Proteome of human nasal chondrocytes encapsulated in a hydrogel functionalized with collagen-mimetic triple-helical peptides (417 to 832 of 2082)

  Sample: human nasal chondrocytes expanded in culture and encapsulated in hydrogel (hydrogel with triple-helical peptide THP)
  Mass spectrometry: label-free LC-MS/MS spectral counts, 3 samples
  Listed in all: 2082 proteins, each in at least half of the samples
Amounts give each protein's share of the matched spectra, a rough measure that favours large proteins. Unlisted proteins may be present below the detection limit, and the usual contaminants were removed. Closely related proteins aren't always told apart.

rank	gene	abundance (ppm)	seen_in
417	SOD3	580	3/3
418	RPS9	580	3/3
419	RPL23	580	3/3
420	RPS7	580	3/3
421	UTRN	580	2/3
422	RARS1	580	3/3
423	RPL34	580	3/3
424	ANXA7	580	3/3
425	LRPPRC	580	3/3
426	P3H3	580	3/3
427	MANF	580	3/3
428	LOXL2	570	3/3
429	RPS14	570	3/3
430	EIF5B	570	3/3
431	PHB2	570	3/3
432	PPFIBP1	570	3/3
433	HTRA1	570	3/3
434	OAT	570	3/3
435	THBS3	570	2/3
436	EIF2S3	570	3/3
437	ACTA1	570	3/3
438	RPN2	570	3/3
439	PHB1	570	3/3
440	TXN	560	3/3
441	H1-4	560	3/3
442	PGD	560	3/3
443	XYLT1	560	3/3
444	PAICS	560	3/3
445	COL3A1	560	3/3
446	ASPH	560	3/3
447	MYL6	560	3/3
448	PSMA7	560	3/3
449	IGFBP5	550	3/3
450	TUBB4B	550	3/3
451	SLC25A5	550	3/3
452	RPS13	550	3/3
453	EIF3C	550	3/3
454	UBAP2L	550	3/3
455	ACTR2	540	3/3
456	ALCAM	540	3/3
457	CRYZ	540	3/3
458	ARPC3	540	3/3
459	RPS5	540	3/3
460	CYB5R3	540	3/3
461	PRDX2	540	3/3
462	RPS12	540	3/3
463	ADH5	540	3/3
464	ATP2B4	540	3/3
465	AP2A1	540	3/3
466	MYH14	540	3/3
467	CLEC3A	530	3/3
468	STRAP	530	3/3
469	RPS19	530	3/3
470	MAT2A	530	3/3
471	PRPS1	530	3/3
472	ZYX	530	3/3
473	NUCB1	530	3/3
474	LMAN2	530	3/3
475	EIF2S1	530	3/3
476	TUBB2A	530	3/3
477	FAM114A1	530	3/3
478	FKBP4	530	3/3
479	GOLIM4	530	3/3
480	FBLN2	530	2/3
481	COTL1	530	3/3
482	PPA1	530	3/3
483	CDC42	530	3/3
484	PRSS23	520	3/3
485	IPO5	520	3/3
486	RPL18	520	3/3
487	QARS1	520	3/3
488	CS	520	3/3
489	SH3BGRL	520	3/3
490	APP	520	3/3
491	AIFM1	520	3/3
492	H3C1	520	3/3
493	LRRC59	520	3/3
494	EEF1B2	520	3/3
495	SUPT16H	510	3/3
496	SOD1	510	3/3
497	MARS1	510	3/3
498	UBE2N	510	3/3
499	CHAD	510	3/3
500	DLD	510	3/3
501	GSPT1	510	3/3
502	TBL2	510	3/3
503	MYO1C	510	3/3
504	FNDC3B	510	3/3
505	FDPS	500	3/3
506	CNN3	500	3/3
507	PDIA5	500	3/3
508	NARS1	500	3/3
509	RDX	500	3/3
510	TRIM28	500	3/3
511	CTNNA1	500	3/3
512	CD59	500	3/3
513	SCRN1	500	3/3
514	RPL24	500	3/3
515	PSMA4	500	3/3
516	PC	500	3/3
517	GOT1	500	3/3
518	ENPP2	500	3/3
519	NNMT	500	3/3
520	ARHGDIA	500	3/3
521	PRG4	490	2/3
522	GLOD4	490	3/3
523	IKBIP	490	3/3
524	LUC7L2	490	3/3
525	GBE1	490	3/3
526	GNB2	490	3/3
527	HLA-C	490	3/3
528	ESYT1	490	3/3
529	NME2	490	3/3
530	IARS1	490	2/3
531	SEPTIN11	490	3/3
532	EIF4B	490	3/3
533	IMPDH2	490	2/3
534	LRRC47	490	3/3
535	SF3B2	490	3/3
536	CRTAP	490	3/3
537	HSD17B4	490	3/3
538	SSB	490	3/3
539	RPL35A	480	3/3
540	DCTN2	480	3/3
541	RPL26	480	3/3
542	ABCF1	480	3/3
543	PTBP1	480	3/3
544	PSMB5	480	3/3
545	RTRAF	480	3/3
546	ST13	480	3/3
547	H1-0	480	3/3
548	UBA6	470	3/3
549	PTK7	470	3/3
550	TFRC	470	3/3
551	OLA1	470	3/3
552	VAT1	470	3/3
553	DLST	470	3/3
554	RCN3	470	3/3
555	OGDH	470	3/3
556	PSMD1	470	3/3
557	HMGB1	470	3/3
558	THRAP3	470	3/3
559	FAM120A	470	3/3
560	ABCE1	470	3/3
561	ACO1	470	3/3
562	ACAT2	460	3/3
563	NIT2	460	3/3
564	DNAJB11	460	3/3
565	RPL18A	460	3/3
566	PSMC1	460	3/3
567	ENG	460	3/3
568	CAPZA1	460	3/3
569	TXNL1	460	3/3
570	NPEPPS	460	3/3
571	ERP29	460	3/3
572	CTSB	460	3/3
573	CRIP2	460	3/3
574	LAMB2	460	3/3
575	COL16A1	460	3/3
576	RAD23B	460	3/3
577	NSFL1C	450	3/3
578	TAGLN	450	3/3
579	PRKAR1A	450	3/3
580	PNP	450	3/3
581	TGOLN2	450	3/3
582	PPP1CA	450	3/3
583	RPL8	450	3/3
584	LOXL3	450	3/3
585	MLEC	450	3/3
586	GOLM1	440	3/3
587	TP53BP1	440	2/3
588	NUCB2	440	3/3
589	LTBP3	440	3/3
590	TPT1	440	3/3
591	CYCS	440	3/3
592	CRYBG1	440	3/3
593	INF2	440	3/3
594	TUBB6	440	3/3
595	HNRNPA3	440	3/3
596	TUBA4A	440	3/3
597	PAFAH1B1	440	3/3
598	SRSF6	440	3/3
599	EFEMP2	430	3/3
600	RPL11	430	3/3
601	GLS	430	3/3
602	ME1	430	3/3
603	PRDX5	430	3/3
604	RAB14	430	3/3
605	EPB41L2	430	3/3
606	HP1BP3	430	3/3
607	ENAH	430	3/3
608	ACIN1	430	3/3
609	S100A10	420	3/3
610	GALNT2	420	3/3
611	RECQL	420	3/3
612	SELENBP1	420	3/3
613	DHX15	420	3/3
614	PEPD	420	3/3
615	GCN1	420	2/3
616	RPS20	420	3/3
617	PSAP	420	3/3
618	HNRNPH1	420	3/3
619	PSMD4	420	3/3
620	LARS1	420	3/3
621	TPR	420	3/3
622	LTBP1	420	3/3
623	MMP1	420	3/3
624	PREP	420	3/3
625	CSE1L	410	3/3
626	FLNC	410	3/3
627	PITRM1	410	3/3
628	FLII	410	3/3
629	RPSA	410	3/3
630	PGRMC1	410	3/3
631	VPS35	410	3/3
632	CAPS	410	3/3
633	S100A11	410	3/3
634	NAP1L1	410	3/3
635	RAP1B	410	3/3
636	ARHGEF1	410	3/3
637	RPL32	410	3/3
638	ADK	410	3/3
639	ETFB	410	3/3
640	H2AC11	410	3/3
641	NSF	410	3/3
642	CLU	410	3/3
643	NCLN	410	3/3
644	GSS	410	3/3
645	GSTM3	400	3/3
646	COL7A1	400	3/3
647	CPNE3	400	3/3
648	KARS1	400	3/3
649	GLRX3	400	3/3
650	TCEA1	400	3/3
651	RALY	400	3/3
652	RPL13A	400	3/3
653	TPM1	400	2/3
654	EIF3I	400	3/3
655	SF3B1	400	3/3
656	RPS17	400	3/3
657	HNRNPA0	400	3/3
658	ROCK2	400	3/3
659	GPD2	400	3/3
660	STMN1	400	3/3
661	CAVIN1	400	3/3
662	SERPINB6	390	3/3
663	RUVBL2	390	3/3
664	FHL1	390	3/3
665	SERBP1	390	3/3
666	GORASP2	390	3/3
667	HMGCS1	390	3/3
668	ATP5F1C	390	3/3
669	SLK	390	3/3
670	MATN2	390	2/3
671	PENK	390	3/3
672	RPS15A	390	3/3
673	TES	390	3/3
674	FBLN1	390	3/3
675	PPM1G	390	3/3
676	ACSL3	390	3/3
677	BZW1	390	3/3
678	SEC16A	390	2/3
679	DDX17	390	2/3
680	CSRP1	390	3/3
681	RPL27A	390	3/3
682	TMED10	380	3/3
683	SEPTIN5	380	3/3
684	HNRNPAB	380	3/3
685	DYNC1I2	380	3/3
686	LGALS3	380	2/3
687	ERO1A	380	3/3
688	LMNB2	380	2/3
689	SRM	380	3/3
690	TAF15	380	3/3
691	SH3KBP1	380	3/3
692	ARF4	380	3/3
693	P3H2	380	3/3
694	RPL10	380	3/3
695	PDXK	380	3/3
696	TMPO	380	3/3
697	CACYBP	380	3/3
698	ENO2	380	3/3
699	CNDP2	380	3/3
700	EIF3L	370	3/3
701	TNS2	370	2/3
702	PSMD6	370	3/3
703	OXSR1	370	3/3
704	TXNRD1	370	3/3
705	RPL23A	370	3/3
706	SUGT1	370	3/3
707	HNRNPDL	370	3/3
708	CNBP	370	3/3
709	ETFA	370	3/3
710	ACBD3	370	3/3
711	S100A9	370	3/3
712	NOP56	370	3/3
713	SRP68	370	3/3
714	HSD17B10	370	3/3
715	PCBP2	370	3/3
716	sp[28]	370	3/3
717	PCYOX1	370	3/3
718	SH3GL1	370	3/3
719	MESD	370	3/3
720	GMPS	370	3/3
721	EIF2A	370	3/3
722	SH3BGRL3	370	3/3
723	TBCB	370	3/3
724	IMMT	370	3/3
725	LPP	360	3/3
726	RPL15	360	3/3
727	SRRM2	360	3/3
728	RAB6A	360	3/3
729	PSMC3	360	3/3
730	PSMB6	360	3/3
731	TBCA	360	3/3
732	STAT1	360	3/3
733	SPATS2L	360	3/3
734	ATXN2L	360	2/3
735	GAA	360	3/3
736	EIF3G	360	3/3
737	UQCRC1	360	3/3
738	RHOA	360	3/3
739	PDLIM1	360	3/3
740	PSMD11	360	3/3
741	PFDN2	360	3/3
742	ACAA2	360	3/3
743	TIMP1	360	3/3
744	FKBP3	360	3/3
745	FERMT2	360	3/3
746	SUCLG2	360	2/3
747	ANXA11	360	3/3
748	ITGA2	360	3/3
749	SYNPO	350	2/3
750	PSMA2	350	3/3
751	PUF60	350	3/3
752	CTNND1	350	2/3
753	PYCR1	350	3/3
754	S100A13	350	3/3
755	S100A1	350	3/3
756	RPS25	350	3/3
757	SRP72	350	3/3
758	UPF1	350	3/3
759	PRPF8	350	2/3
760	TOR1AIP1	350	3/3
761	TARDBP	350	3/3
762	OGFR	350	3/3
763	RPL31	350	3/3
764	SLC1A5	350	3/3
765	MTPN	350	3/3
766	SET	350	3/3
767	PSME1	350	3/3
768	PITPNB	340	3/3
769	CSDE1	340	3/3
770	PCMT1	340	3/3
771	SEC24C	340	2/3
772	SF3A1	340	2/3
773	VCAN	340	2/3
774	ESD	340	3/3
775	CIRBP	340	3/3
776	U2AF2	340	3/3
777	ITGA10	340	3/3
778	ARPC2	340	3/3
779	LIMA1	340	3/3
780	RUVBL1	340	3/3
781	AKR1C2	340	3/3
782	ATP6V1A	340	3/3
783	CCDC47	340	3/3
784	PHPT1	340	3/3
785	HMGB2	340	3/3
786	ILK	330	3/3
787	ATP1B3	330	3/3
788	PSMD13	330	3/3
789	ELOB	330	3/3
790	KLC1	330	3/3
791	FARSB	330	3/3
792	GART	330	3/3
793	NNT	330	3/3
794	YBX3	330	3/3
795	ADSS2	330	3/3
796	SRPRB	330	3/3
797	SCARB2	330	3/3
798	OLFML3	330	2/3
799	PXN	330	3/3
800	ITPR3	330	2/3
801	GTF2I	330	2/3
802	IMPA1	330	3/3
803	MDK	330	3/3
804	SEC13	330	3/3
805	PSMC6	330	3/3
806	GOLGA4	330	3/3
807	SLC44A2	330	3/3
808	CAT	330	3/3
809	ARFGAP1	330	3/3
810	GPC1	330	3/3
811	PPP2CB	320	3/3
812	PDHB	320	3/3
813	GFUS	320	3/3
814	RAPH1	320	2/3
815	EIF4H	320	3/3
816	AK2	320	3/3
817	NAP1L4	320	3/3
818	TMEM43	320	3/3
819	RAB2A	320	3/3
820	TMEM214	320	3/3
821	RANGAP1	320	3/3
822	RPL30	320	3/3
823	FAM3C	320	3/3
824	ANP32A	320	3/3
825	KHDRBS1	320	3/3
826	GMPPB	320	3/3
827	ANP32B	320	3/3
828	BCAP31	320	3/3
829	SLC25A3	320	3/3
830	ATP5PB	320	3/3
831	PDLIM7	320	3/3
832	SRPRA	320	3/3